## Bacillus subtilis yacL Uncharacterized PIN and TRAM-domain containing protein YacL

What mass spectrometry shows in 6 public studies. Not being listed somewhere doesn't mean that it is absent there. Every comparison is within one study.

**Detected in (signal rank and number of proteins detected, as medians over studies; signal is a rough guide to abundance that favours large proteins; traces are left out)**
- cultured cells  #880 of 1700 (4 studies, 800 to 950)
- pellicle biofilm  #1300 of 2500 (1 study)
- spores  #1200 of 1800 (1 study)

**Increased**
- transition phase vs late exponential phase, (p)ppGpp0 mutant [Bacillus subtilis 168 cells grown in LB]: 1.8× (n=4)
- transition phase vs late exponential phase, (p)ppGpp0 ymcA double mutant [Bacillus subtilis 168 cells grown in LB]: 1.9× (n=4)
- ymcA deletion vs wild type, late exponential phase [Bacillus subtilis 168 cells grown in LB]: 1.5× (n=4)